== FAHD2A – Fumarylacetoacetate hydrolase domain containing 2A, Oryctolagus cuniculus ==

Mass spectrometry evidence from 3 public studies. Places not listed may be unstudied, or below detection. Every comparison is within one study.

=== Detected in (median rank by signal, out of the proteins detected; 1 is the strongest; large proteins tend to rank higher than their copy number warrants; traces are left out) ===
  heart left ventricle: #600 of 4300 (1 study)
  liver (Oryctolagus cuniculus with Rabbit haemorrhagic disease virus): #610 of 1200 (1 study)
  liver: #640 of 970 (2 studies, 530 to 740)